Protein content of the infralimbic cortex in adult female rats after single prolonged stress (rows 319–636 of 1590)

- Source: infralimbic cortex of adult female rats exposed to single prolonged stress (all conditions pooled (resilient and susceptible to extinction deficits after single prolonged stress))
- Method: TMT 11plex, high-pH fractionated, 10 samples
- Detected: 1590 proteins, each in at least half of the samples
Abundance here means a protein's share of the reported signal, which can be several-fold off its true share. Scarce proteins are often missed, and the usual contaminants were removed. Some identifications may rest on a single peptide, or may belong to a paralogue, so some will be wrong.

rank	gene	accession	abundance (ppm)
319	Ehd3	Q8R491	760
320	Vamp2	P63045	760
321	Cox5b	P12075	760
322	Vim	P31000	750
323	Ppib	P24368	750
324	Cox5a	P11240	750
325	Mpp2	D3ZAA9	750
326	Sod1	P07632	750
327	Akr1b1	P07943	740
328	Phyhipl	Q6AYN4	740
329	Ppp5c	P53042	740
330	Ran	P62828	730
331	Nefm	P12839	730
332	Phyhip	Q568Z9	730
333	Rnpep	O09175	730
334	Bsn	O88778	720
335	Ahcy	P10760	720
336	Gnai2	P04897	710
337	Plcb1	P10687	710
338	Canx	P35565	710
339	Septin3	Q9WU34	710
340	Ddah1	O08557	710
341	Pdia6	Q63081	710
342	Taldo1	Q9EQS0	710
343	Ndufa10	Q561S0	700
344	Necap1	P69682	690
345	Lmna	P48679	690
346	Cnrip1	Q5M7A7	690
347	Ezr	P31977	690
348	Rab11b	O35509	680
349	Ppp3cb	P20651	680
350	Echs1	P14604	680
351	Sv2a	Q02563	670
352	Phgdh	O08651	670
353	Ap2s1	P62744	670
354	Purb	Q68A21	660
355	Pabpc1	Q9EPH8	660
356	Ppid	Q6DGG0	660
357	Rps16	P62250	660
358	Ank3	O70511	650
359	Ctsd	P24268	650
360	Cycs	P62898	650
361	Gsta3	P04904	650
362	Dctn1	P28023	650
363	Hnrnpa3	Q6URK4	640
364	Pura	P86252	640
365	Sv2b	Q63564	640
366	Ctbp1	Q9Z2F5	640
367	Rps3a	P49242	630
368	Impact	Q5GFD9	630
369	Pfkl	P30835	620
370	Atp2b4	Q64542	620
371	Aldh6a1	Q02253	620
372	Clta	P08081	620
373	Pdxk	O35331	620
374	Adh5	P12711	620
375	Psmc1	P62193	620
376	Hsd17b10	O70351	620
377	Rack1	P63245	620
378	Pgd	P85968	620
379	Lancl1	Q9QX69	620
380	Snap25	P60881	610
381	Rab5a	M0RC99	610
382	Prps1	P60892	610
383	Lonp1	Q924S5	610
384	Hprt1	P27605	610
385	Dpp3	O55096	610
386	Cask	Q62915	610
387	Kcnab2	P62483	610
388	Aak1	P0C1X8	600
389	Gstm5	Q9Z1B2	590
390	Abr	A0A0G2JTR4	590
391	Dctn2	Q6AYH5	590
392	Cacna2d1	P54290	590
393	Stmn1	P13668	580
394	Rpl14	Q63507	580
395	Gap43	P07936	580
396	Pak1	P35465	580
397	Asrgl1	Q8VI04	580
398	Gria2	P19491	580
399	Rpsa	P38983	570
400	Pacs1	O88588	570
401	P56571	P56571	570
402	Tf	P12346	570
403	Tagln	P31232	570
404	Slc17a7	Q62634	560
405	Rps2	P27952	560
406	Hpca	P84076	560
407	Gsto1	Q9Z339	560
408	Slc25a18	Q505J6	550
409	Rpl4	P50878	550
410	Hnrnpa1	P04256	550
411	Tpm3	Q63610	550
412	Rplp0	P19945	540
413	Gstp1	P04906	540
414	Hba1	P01946	540
415	Bdh1	P29147	540
416	Atp6v0c	P63081	540
417	Hnrnpc	G3V9R8	530
418	Ywhab	P35213	530
419	Dlg2	Q63622	530
420	Efhd2	Q4FZY0	530
421	Rpl7	P05426	530
422	Pclo	Q9JKS6	520
423	Rpl8	P62919	520
424	P11517	P11517	520
425	Rtn1	Q64548	520
426	Camk2d	P15791	520
427	Aco1	Q63270	520
428	Dync1li1	Q9QXU8	510
429	Rpl3	P21531	510
430	Ola1	A0JPJ7	510
431	Ddb1	Q9ESW0	510
432	Erp29	P52555	510
433	Calb2	P47728	510
434	Oxr1	Q4V8B0	510
435	H2ac25	Q4FZT6	510
436	Ube2v2	Q7M767	500
437	Bcat1	P54690	500
438	Rap2b	P61227	500
439	Arpc5l	A1L108	500
440	H1-0	P43278	500
441	Anxa2	Q07936	490
442	Macroh2a1	Q02874	490
443	Hadhb	Q60587	490
444	Sfxn3	Q9JHY2	490
445	Scrn1	Q6AY84	490
446	Homer1	Q9Z214	480
447	Prkca	P05696	480
448	Gars1	Q5I0G4	480
449	Acsf2	Q499N5	480
450	Nono	Q5FVM4	480
451	Erc2	Q8K3M6	480
452	Lin7a	Q9Z250	480
453	Psma6	P60901	480
454	Atp5mg	Q6PDU7	480
455	Glo1	Q6P7Q4	470
456	Nptx1	P47971	470
457	Rab6a	Q9WVB1	470
458	Sirpa	P97710	470
459	Letm1	Q5XIN6	470
460	Mapk10	P49187	470
461	Vat1	Q3MIE4	470
462	Rhoa	P61589	470
463	Dynll2	Q78P75	470
464	Pcmt1	P22062	470
465	Rpl7a	P62425	470
466	Atp5me	P29419	470
467	Hyou1	Q63617	460
468	Cend1	Q5FVI4	460
469	Trap1	Q5XHZ0	460
470	Lasp1	Q99MZ8	460
471	Cltb	P08082	460
472	Gnb5	P62882	450
473	Prdx3	Q9Z0V6	450
474	Cox6c2	P11951	450
475	Slc3a2	Q794F9	450
476	Gpd2	P35571	450
477	Pfn2	Q9EPC6	450
478	Cndp2	Q6Q0N1	450
479	Prkce	P09216	450
480	Dars1	P15178	450
481	Gnaz	P19627	440
482	Hmgb1	P63159	440
483	Gpd1	O35077	440
484	Ndufv2	P19234	440
485	Vapa	Q9Z270	440
486	St13	P50503	440
487	Aldh1l1	P28037	440
488	Ap3m2	P53678	440
489	Psmd13	B0BN93	440
490	Maob	P19643	440
491	Rtn4	Q9JK11	430
492	Rab3c	P62824	430
493	Ndufs4	Q5XIF3	430
494	Anks1b	P0C6S7	430
495	Prpsap2	O08618	430
496	Cotl1	B0BNA5	430
497	Acad9	B1WC61	430
498	Rgs7	P49803	430
499	Atic	O35567	430
500	Septin8	B0BNF1	430
501	Psmd11	F1LMZ8	430
502	Rps11	P62282	420
503	Aqp4	P47863	420
504	Aldh7a1	Q64057	420
505	Ppp2r1b	Q4QQT4	420
506	Pnp	P85973	420
507	Apoe	P02650	420
508	Arfgap1	Q62848	420
509	Psma4	P21670	420
510	Wbp2	Q8R478	420
511	Psmd2	Q4FZT9	410
512	Abi1	Q9QZM5	410
513	Gsn	Q68FP1	410
514	Myh9	Q62812	410
515	Oat	P04182	410
516	Cbr1	P47727	410
517	Gnai1	P10824	410
518	Gad2	Q05683	400
519	Mog	Q63345	400
520	Sub1	Q63396	400
521	Septin2	Q91Y81	400
522	Gnas	P63095	400
523	Tst	P24329	400
524	Ivd	P12007	390
525	Acsbg1	Q924N5	390
526	Rps13	P62278	390
527	Arl8b	Q66HA6	390
528	Epn1	O88339	380
529	Sec14l2	Q99MS0	380
530	Aldh9a1	Q9JLJ3	380
531	Impa1	P97697	380
532	Csnk2a1	P19139	380
533	Rbmxrtl	P84586	380
534	Rpl30	P62890	380
535	Psma1	P18420	380
536	Itpka	P17105	380
537	Yars1	Q4KM49	370
538	Rala	P63322	370
539	Rpl10a	P62907	370
540	Pip5k1c	Q5I6B8	370
541	Me1	P13697	370
542	Gps1	P97834	370
543	Mapk3	P21708	370
544	Pafah1b2	O35264	370
545	Ppp2r2a	P36876	360
546	Atp1b3	Q63377	360
547	Psma7	P48004	360
548	Rps19	P17074	360
549	Eef1d	Q68FR9	360
550	Dnaja1	P63036	360
551	Tars1	Q5XHY5	360
552	Aprt	P36972	350
553	Uqcrq	Q7TQ16	350
554	Cops2	P61203	350
555	Cpe	P15087	350
556	Trim2	D3ZQG6	350
557	Cd47	P97829	350
558	Sec31a	Q9Z2Q1	350
559	Rpl6	P21533	350
560	Qdpr	P11348	350
561	Negr1	Q9Z0J8	350
562	Acat2	Q5XI22	350
563	Pld3	Q5FVH2	350
564	Pcyox1	Q99ML5	340
565	Ppt1	P45479	340
566	Rpl5	P09895	340
567	Mif	P30904	340
568	Sars1	Q6P799	340
569	Psma3	P18422	340
570	Slc8a2	P48768	340
571	Dpp6	P46101	340
572	Xpnpep1	O54975	340
573	Sccpdh	Q6AY30	330
574	Rps25	P62853	330
575	Rps4x	P62703	330
576	Hnrnpl	F1LQ48	330
577	Scamp5	Q9JKE3	330
578	Dclk1	O08875	330
579	Lap3	Q68FS4	330
580	Cul3	B5DF89	330
581	Atl1	Q6PST4	330
582	Pdcd6ip	Q9QZA2	330
583	Arl3	P37996	330
584	Agap2	Q8CGU4	320
585	Cdc42	Q8CFN2	320
586	Rph3a	P47709	320
587	Fkbp4	Q9QVC8	320
588	Skp1	Q6PEC4	320
589	Eif5	Q07205	320
590	Mag	P07722	320
591	Prkaca	P27791	320
592	Capn2	Q07009	320
593	Myl12b	P18666	320
594	Eif3a	Q1JU68	320
595	Opcml	P32736	320
596	Celf2	Q792H5	320
597	Synpo	Q9Z327	320
598	Vcan	Q9ERB4	320
599	Prkar2a	P12368	320
600	Gmfb	Q63228	320
601	Hagh	O35952	320
602	H1-5	D3ZBN0	310
603	Glod4	Q5I0D1	310
604	Rpl27	P61354	310
605	Ndrg4	Q9Z2L9	310
606	Psmc2	Q63347	310
607	Atp5mf	D3ZAF6	310
608	Kif2a	Q9WV63	310
609	Acyp2	P35745	310
610	Arpc5	Q4KLF8	310
611	Pgrmc1	P70580	310
612	Cadm3	Q1WIM3	310
613	Psmb5	P28075	300
614	Psmd1	O88761	300
615	Gsk3a	P18265	300
616	Pip4k2b	O88377	300
617	Reep5	B2RZ37	300
618	Ppfia3	Q91Z79	300
619	Get3	G3V9T7	300
620	Ddx1	Q641Y8	300
621	Sncb	Q63754	300
622	Blvra	P46844	300
623	Lsamp	Q62813	300
624	Etfa	P13803	300
625	Ncald	Q5PQN0	290
626	Grin1	P35439	290
627	Psmb3	P40112	290
628	Psmb1	P18421	290
629	Mapre1	Q66HR2	290
630	Syncrip	Q7TP47	290
631	Ppme1	Q4FZT2	290
632	Atp5f1d	P35434	290
633	Pde1b	Q01066	290
634	Tpp2	Q64560	290
635	Ogt	P56558	280
636	Rpl12	P23358	280